LOC_Os11g16320 (ER membrane protein complex subunit 10), Oryza sativa

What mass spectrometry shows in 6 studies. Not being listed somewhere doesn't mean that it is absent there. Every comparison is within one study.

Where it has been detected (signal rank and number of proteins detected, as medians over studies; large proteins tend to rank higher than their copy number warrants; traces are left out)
  leaf (Oryza sativa with Magnaporthe oryzae) — #740 of 2300 (1 study)
  leaf — #1300 of 6800 (4 studies, 1000 to 2800)
  seed — #1900 of 6000 (1 study)
  shoot — #1600 of 4300 (1 study)
  shoot (Oryza sativa with Rhizoctonia solani) — #1700 of 4300 (1 study)
  anther — #1000 of 1700 (1 study)

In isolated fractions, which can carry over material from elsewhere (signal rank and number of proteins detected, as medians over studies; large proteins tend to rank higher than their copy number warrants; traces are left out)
  shoot, extracellular vesicles (Oryza sativa with Rhizoctonia solani) — #580 of 3300 (1 study)
  shoot, extracellular vesicles — #800 of 3900 (1 study)

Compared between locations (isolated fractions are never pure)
  seed vs leaf, in Oryza sativa: 1.9x lower (n=3)